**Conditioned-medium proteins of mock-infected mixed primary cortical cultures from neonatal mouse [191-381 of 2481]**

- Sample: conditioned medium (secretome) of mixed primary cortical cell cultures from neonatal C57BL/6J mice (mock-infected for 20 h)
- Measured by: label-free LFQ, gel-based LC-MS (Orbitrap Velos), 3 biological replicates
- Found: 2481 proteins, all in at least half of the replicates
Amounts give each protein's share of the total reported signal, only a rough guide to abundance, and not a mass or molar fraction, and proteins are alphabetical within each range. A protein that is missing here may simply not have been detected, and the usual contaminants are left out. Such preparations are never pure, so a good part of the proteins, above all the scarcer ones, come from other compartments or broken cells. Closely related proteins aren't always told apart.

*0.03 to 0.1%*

| gene | accession | protein name | usual location |
| --- | --- | --- | --- |
| Ablim1 | Q8K4G5 | Actin-binding LIM protein 1 | cytoplasm and cytoskeleton |
| Acly | Q91V92 | ATP-citrate synthase | cytoplasm and cytosol |
| Aco2 | Q99KI0 | Aconitate hydratase, mitochondrial | mitochondrion |
| Acot1 | O55137 | Acyl-coenzyme A thioesterase 1 | cytoplasm and cytosol |
| Actn1 | Q7TPR4 | Alpha-actinin-1 | cytoplasm and cytoskeleton |
| Actr2 | P61161 | Actin-related protein 2 | cytoplasm and cytoskeleton |
| Actr3 | Q99JY9 | Actin-related protein 3 | cytoplasm and cytoskeleton |
| Afg2a | Q3UMC0 | ATPase family gene 2 protein homolog A | cytoplasm and mitochondrion |
| Agrn | A2ASQ1 | Agrin | synapse and cell membrane |
| Ak2 | Q9WTP6 | Adenylate kinase 2, mitochondrial | mitochondrion |
| Akr1a1 | Q9JII6 | Aldo-keto reductase family 1 member A1 | cytoplasm and cytosol |
| Anp32a | O35381 | Acidic leucine-rich nuclear phosphoprotein 32 family member A | nucleus and cytoplasm |
| Aplp1 | Q03157 | Amyloid beta precursor like protein 1 | cell membrane and cytoplasm |
| Arcn1 | Q5XJY5 | Coatomer subunit delta | cytoplasm and Golgi |
| Arpc3 | Q9JM76 | Actin-related protein 2/3 complex subunit 3 | cytoplasm and cytoskeleton |
| Asrgl1 | Q8C0M9 | Isoaspartyl peptidase/L-asparaginase | cytoplasm |
| Atp6v1a | P50516 | V-type proton ATPase catalytic subunit A | cytoplasm and cytosol |
| Atp6v1b2 | P62814 | V-type proton ATPase subunit B, brain isoform | apical cell membrane and melanosome |
| Atp6v1e1 | P50518 | V-type proton ATPase subunit E 1 | apical cell membrane and cytoplasmic vesicle |
| Atr | Q9JKK8 | Serine/threonine-protein kinase ATR | nucleus and chromosome |
| Basp1 | Q91XV3 | Brain acid soluble protein 1 | cell membrane and cell projection |
| Blmh | Q8R016 | Bleomycin hydrolase | cytoplasm and cytoplasmic granule |
| Brinp1 | Q920P3 | BMP/retinoic acid-inducible neural-specific protein 1 | cytoplasm |
| Cacybp | Q9CXW3 | Calcyclin-binding protein | nucleus and cytoplasm |
| Calb2 | Q08331 | Calretinin | synapse and cell projection |
| Calu | O35887 | Calumenin | endoplasmic reticulum and Golgi |
| Cap1 | P40124 | Adenylyl cyclase-associated protein 1 | cell membrane |
| Caprin1 | Q60865 | Caprin-1 | cytoplasm and cytoplasmic ribonucleoprotein granule |
| Capza2 | P47754 | F-actin-capping protein subunit alpha-2 |  |
| Capzb | P47757 | F-actin-capping protein subunit beta | cytoplasm and cytoskeleton |
| Cct2 | P80314 | T-complex protein 1 subunit beta | cytoplasm |
| Cct3 | P80318 | T-complex protein 1 subunit gamma | cytoplasm |
| Cct4 | P80315 | T-complex protein 1 subunit delta | cytoplasm and melanosome |
| Cct5 | P80316 | T-complex protein 1 subunit epsilon | cytoplasm and cytoskeleton |
| Cct6a | P80317 | T-complex protein 1 subunit zeta | cytoplasm |
| Cct7 | P80313 | T-complex protein 1 subunit eta | cytoplasm |
| Cct8 | P42932 | T-complex protein 1 subunit theta | cytoplasm and cytoskeleton |
| Cfl2 | P45591 | Cofilin-2 | nucleus and cytoplasm |
| Cmpk1 | Q9DBP5 | UMP-CMP kinase | nucleus and cytoplasm |
| Cops4 | O88544 | COP9 signalosome complex subunit 4 | cytoplasm and nucleus |
| Coro1c | Q9WUM4 | Coronin-1C | cell membrane and cell projection |
| Cotl1 | Q9CQI6 | Coactosin-like protein | cytoplasm and cytoskeleton |
| Crk | Q64010 | Adapter molecule crk | cytoplasm and cell membrane |
| Ctsl | P06797 | Procathepsin L | lysosome and apical cell membrane |
| Cyrib | Q921M7 | CYFIP-related Rac1 interactor B | membrane and mitochondrion |
| Dbn1 | Q9QXS6 | Drebrin | cytoplasm and cell projection |
| Dclk1 | Q9JLM8 | Serine/threonine-protein kinase DCLK1 |  |
| Dcps | Q9DAR7 | m7GpppX diphosphatase | cytoplasm and nucleus |
| Dcx | O88809 | Neuronal migration protein doublecortin | cytoplasm and cell projection |
| Ddx39b | Q9Z1N5 | Spliceosome RNA helicase Ddx39b | nucleus and cytoplasm |
| Dld | O08749 | Dihydrolipoyl dehydrogenase, mitochondrial | mitochondrion and nucleus |
| Dnpep | Q9Z2W0 | Aspartyl aminopeptidase | cytoplasm |
| Dpp3 | Q99KK7 | Dipeptidyl peptidase 3 | cytoplasm and cytosol |
| Dync1h1 | Q9JHU4 | Cytoplasmic dynein 1 heavy chain 1 | cytoplasm and cytoskeleton |
| Eef1b | O70251 | Elongation factor 1-beta |  |
| Eef1d | P57776 | Elongation factor 1-delta | nucleus |
| Efhd2 | Q9D8Y0 | EF-hand domain-containing protein D2 | membrane raft |
| Eif3a | P23116 | Eukaryotic translation initiation factor 3 subunit A | cytoplasm and cytoskeleton |
| Eif3b | Q8JZQ9 | Eukaryotic translation initiation factor 3 subunit B | cytoplasm and stress granule |
| Eif4g3 | Q80XI3 | Eukaryotic translation initiation factor 4 gamma 3 |  |
| Elavl1 | P70372 | ELAV-like protein 1 | cytoplasm and nucleus |
| Eno2 | P17183 | Gamma-enolase | cytoplasm and cell membrane |
| Erp29 | P57759 | Endoplasmic reticulum resident protein 29 | endoplasmic reticulum and melanosome |
| Ezr | P26040 | Ezrin | apical cell membrane and cell projection |
| Fkbp1a | P26883 | Peptidyl-prolyl cis-trans isomerase FKBP1A | cytoplasm and cytosol |
| Fkbp3 | Q62446 | Peptidyl-prolyl cis-trans isomerase FKBP3 | nucleus |
| Flnb | Q80X90 | Filamin-B | cytoplasm and cell cortex |
| Fn1 | P11276 | Fibronectin | secreted and extracellular space |
| Fus | P56959 | RNA-binding protein FUS | nucleus |
| Ganab | Q8BHN3 | Neutral alpha-glucosidase AB | endoplasmic reticulum and Golgi |
| Glod4 | Q9CPV4 | Glyoxalase domain-containing protein 4 | mitochondrion |
| Glud1 | P26443 | Glutamate dehydrogenase 1, mitochondrial | mitochondrion and endoplasmic reticulum |
| Glul | P15105 | Glutamine synthetase | cytoplasm and cytosol |
| Grb2 | Q60631 | Growth factor receptor-bound protein 2 | nucleus and cytoplasm |
| Gsn | P13020 | Gelsolin | cytoplasm and cytoskeleton |
| Gstm5 | P48774 | Glutathione S-transferase Mu 5 | cytoplasm |
| H1-4 | P43274 | Histone H1.4 | nucleus and chromosome |
| H1-5 | P43276 | Histone H1.5 | nucleus and chromosome |
| Hars1 | Q61035 | Histidine--tRNA ligase, cytoplasmic | cytoplasm |
| Hk1 | P17710 | Hexokinase-1 | mitochondrion and cytoplasm |
| Hmgcs1 | Q8JZK9 | Hydroxymethylglutaryl-CoA synthase, cytoplasmic | cytoplasm |
| Hmgn2 | P09602 | Non-histone chromosomal protein HMG-17 | nucleus and cytoplasm |
| Hnrnpa3 | Q8BG05 | Heterogeneous nuclear ribonucleoprotein A3 | nucleus |
| Hnrnpc | Q9Z204 | Heterogeneous nuclear ribonucleoproteins C1/C2 | nucleus |
| Hnrnph1 | O35737 | Heterogeneous nuclear ribonucleoprotein H | nucleus and nucleoplasm |
| Hnrnpu | Q8VEK3 | Heterogeneous nuclear ribonucleoprotein U | nucleus and chromosome |
| Hspd1 | P63038 | 60 kDa heat shock protein, mitochondrial | mitochondrion |
| Hspe1 | Q64433 | 10 kDa heat shock protein, mitochondrial | mitochondrion |
| Ide | Q9JHR7 | Insulin-degrading enzyme | cytoplasm and cytosol |
| Idi1 | P58044 | Isopentenyl-diphosphate Delta-isomerase 1 | peroxisome |
| Igfbpl1 | Q80W15 | Insulin-like growth factor-binding protein-like 1 | secreted |
| Ilf3 | Q9Z1X4 | Interleukin enhancer-binding factor 3 | nucleus and nucleolus |
| Isoc1 | Q91V64 | Isochorismatase domain-containing protein 1 |  |
| Itpa | Q9D892 | Inosine triphosphate pyrophosphatase | cytoplasm |
| Lxn | P70202 | Latexin | cytoplasm |
| Lyz2 | P08905 | Lysozyme C-2 | secreted |
| Macf1 | Q9QXZ0 | Microtubule-actin cross-linking factor 1, isoforms 1/2/3/4 | cytoplasm and cytoskeleton |
| Map4 | P27546 | Microtubule-associated protein 4 | cytoplasm and cytoskeleton |
| Mapk1 | P63085 | Mitogen-activated protein kinase 1 | cytoplasm and cytoskeleton |
| Marcks | P26645 | Myristoylated alanine-rich C-kinase substrate | cell membrane and cytoplasm |
| Marcksl1 | P28667 | MARCKS-related protein | cytoplasm and cytoskeleton |
| Matr3 | Q8K310 | Matrin-3 | nucleus |
| Naca | Q60817 | Nascent polypeptide-associated complex subunit alpha | cytoplasm and nucleus |
| Nap1l4 | Q78ZA7 | Nucleosome assembly protein 1-like 4 | nucleus and cytoplasm |
| Nasp | Q99MD9 | Nuclear autoantigenic sperm protein | cytoplasm and nucleus |
| Neo1 | P97798 | Neogenin | cell membrane |
| Nme1 | P15532 | Nucleoside diphosphate kinase A | cytoplasm and nucleus |
| Nrcam | Q810U4 | Neuronal cell adhesion molecule | cell membrane and cell projection |
| Nrxn1 | Q9CS84 | Neurexin-1 | presynaptic cell membrane |
| Nsfl1c | Q9CZ44 | NSFL1 cofactor p47 | nucleus and Golgi |
| Nudc | O35685 | Nuclear migration protein nudC | cytoplasm and cytoskeleton |
| Nudt21 | Q9CQF3 | Cleavage and polyadenylation specificity factor subunit 5 | nucleus and cytoplasm |
| Otub1 | Q7TQI3 | Ubiquitin thioesterase OTUB1 | cytoplasm |
| Oxct1 | Q9D0K2 | Succinyl-CoA:3-ketoacid coenzyme A transferase 1, mitochondrial | mitochondrion |
| Pafah1b1 | P63005 | Platelet-activating factor acetylhydrolase IB subunit beta | cytoplasm and cytoskeleton |
| Pcna | P17918 | Proliferating cell nuclear antigen | nucleus |
| Pdia4 | P08003 | Protein disulfide-isomerase A4 | endoplasmic reticulum and melanosome |
| Pdxp | P60487 | Chronophin | cytoplasm and cytosol |
| Pea15 | Q62048 | Astrocytic phosphoprotein PEA-15 | cytoplasm |
| Pgd | Q9DCD0 | 6-phosphogluconate dehydrogenase, decarboxylating | cytoplasm |
| Pgls | Q9CQ60 | 6-phosphogluconolactonase | cytoplasm |
| Pgm1 | Q9D0F9 | Phosphoglucomutase-1 | cytoplasm |
| Pitpna | P53810 | Phosphatidylinositol transfer protein alpha isoform | cytoplasm and nucleus |
| Plec | Q9QXS1 | Plectin | cytoplasm and cytoskeleton |
| Plod1 | Q9R0E2 | Procollagen-lysine,2-oxoglutarate 5-dioxygenase 1 | rough endoplasmic reticulum membrane |
| Pnp | P23492 | Purine nucleoside phosphorylase | cytoplasm |
| Ppa1 | Q9D819 | Inorganic pyrophosphatase | cytoplasm |
| Prdx3 | P20108 | Thioredoxin-dependent peroxide reductase, mitochondrial | mitochondrion and cytoplasm |
| Prdx5 | P99029 | Peroxiredoxin-5, mitochondrial | mitochondrion and cytoplasm |
| Prep | Q9QUR6 | Prolyl endopeptidase | cytoplasm |
| Prmt1 | Q9JIF0 | Protein arginine N-methyltransferase 1 | nucleus and nucleoplasm |
| Psip1 | Q99JF8 | PC4 and SFRS1-interacting protein | nucleus |
| Psmb4 | P99026 | Proteasome subunit beta type-4 | cytoplasm and nucleus |
| Psme1 | P97371 | Proteasome activator complex subunit 1 |  |
| Psph | Q99LS3 | Phosphoserine phosphatase | cytoplasm and cytosol |
| Ptn | P63089 | Pleiotrophin | secreted |
| Puf60 | Q3UEB3 | Poly(U)-binding-splicing factor PUF60 | nucleus |
| Purb | O35295 | Transcriptional regulator protein Pur-beta | nucleus |
| Rab11b | P46638 | Ras-related protein Rab-11B | recycling endosome membrane and cytoplasmic vesicle |
| Rab1a | P62821 | Ras-related protein Rab-1A | Golgi and endoplasmic reticulum |
| Rac1/Rac2 | P63001 | Ras-related C3 botulinum toxin substrate 1 | cell membrane and melanosome |
| Rack1 | P68040 | Small ribosomal subunit protein RACK1 | cell membrane and cytoplasm |
| Rbbp4 | Q60972 | Histone-binding protein RBBP4 | nucleus and chromosome |
| Rdx | P26043 | Radixin | cell membrane and cytoplasm |
| Rpl10a | P53026 | Large ribosomal subunit protein uL1 | cytoplasm |
| Rpl12 | P35979 | Large ribosomal subunit protein uL11 | cytoplasm |
| Rpl6 | P47911 | Large ribosomal subunit protein eL6 | cytoplasm and cytosol |
| Rplp0 | P14869 | Large ribosomal subunit protein uL10 | nucleus and cytoplasm |
| Rps16 | P14131 | Small ribosomal subunit protein uS9 | cytoplasm and nucleus |
| Rps18 | P62270 | Small ribosomal subunit protein uS13 | cytoplasm |
| Rps20 | P60867 | Small ribosomal subunit protein uS10 | cytoplasm |
| Rps3a | P97351 | Small ribosomal subunit protein eS1 | cytoplasm and nucleus |
| Rps4x | P62702 | Small ribosomal subunit protein eS4 | cytoplasm and nucleus |
| Rpsa | P14206 | Small ribosomal subunit protein uS2 | cell membrane and cytoplasm |
| Rtn1 | Q8K0T0 | Reticulon-1 | endoplasmic reticulum and Golgi |
| Rtn4 | Q99P72 | Reticulon-4 | endoplasmic reticulum and cell membrane |
| Sae1 | Q9R1T2 | SUMO-activating enzyme subunit 1 | nucleus |
| Scrn1 | Q9CZC8 | Secernin-1 | cytoplasm |
| Septin11 | Q8C1B7 | Septin-11 | cytoplasm and cytoskeleton |
| Septin2 | P42208 | Septin-2 | cytoplasm and cytoskeleton |
| Septin7 | O55131 | Septin-7 | cytoplasm and chromosome |
| Serpini1 | O35684 | Neuroserpin | secreted and cytoplasmic vesicle |
| Sf3b1 | Q99NB9 | Splicing factor 3B subunit 1 | nucleus |
| Sf3b3 | Q921M3 | Splicing factor 3B subunit 3 | nucleus |
| Sh3bgrl | Q9JJU8 | Adapter Sh3bgrl | cytoplasm and cytosol |
| Skp1 | Q9WTX5 | S-phase kinase-associated protein 1 |  |
| Snrpa | Q62189 | U1 small nuclear ribonucleoprotein A | nucleus |
| Snrpd1 | P62315 | Small nuclear ribonucleoprotein Sm D1 | cytoplasm and cytosol |
| Snrpd3 | P62320 | Small nuclear ribonucleoprotein Sm D3 | cytoplasm and cytosol |
| Sod2 | P09671 | Superoxide dismutase [Mn], mitochondrial | mitochondrion |
| Spon1 | Q8VCC9 | Spondin-1 | secreted and extracellular space |
| Srsf1 | Q6PDM2 | Serine/arginine-rich splicing factor 1 | cytoplasm and nucleus |
| St13 | Q99L47 | Hsc70-interacting protein | cytoplasm |
| Stip1 | Q60864 | Stress-induced-phosphoprotein 1 | cytoplasm and nucleus |
| Stmn2 | P55821 | Stathmin-2 | cytoplasm and perinuclear region |
| Sumo2 | P61957 | Small ubiquitin-related modifier 2 | nucleus and pml body |
| Syncrip | Q7TMK9 | Heterogeneous nuclear ribonucleoprotein Q | nucleus and nucleoplasm |
| Tbca | P48428 | Tubulin-specific chaperone A | cytoplasm and cytoskeleton |
| Tcn2 | O88968 | Transcobalamin-2 | secreted |
| Thop1 | Q8C1A5 | Thimet oligopeptidase | cytoplasm |
| Tnc | Q80YX1 | Tenascin | secreted and extracellular space |
| Tpm4 | Q6IRU2 | Tropomyosin alpha-4 chain | cytoplasm and cytoskeleton |
| Tubb3 | Q9ERD7 | Tubulin beta-3 chain | cytoplasm and cytoskeleton |
| Tubb5 | P99024 | Tubulin beta-5 chain | cytoplasm and cytoskeleton |
| Txnrd1 | Q9JMH6 | Thioredoxin reductase 1, cytoplasmic | cytoplasm |
| Ube2k | P61087 | Ubiquitin-conjugating enzyme E2 K | cytoplasm |
| Ube2l3 | P68037 | Ubiquitin-conjugating enzyme E2 L3 | nucleus and cytoplasm |
| Usp5 | P56399 | Ubiquitin carboxyl-terminal hydrolase 5 | cytoplasm and stress granule |
| Vcam1 | P29533 | Vascular cell adhesion protein 1 | cell membrane and secreted |
| Vcl | Q64727 | Vinculin | cell membrane and cell junction |
| Xpo1 | Q6P5F9 | Exportin-1 | cytoplasm and nucleus |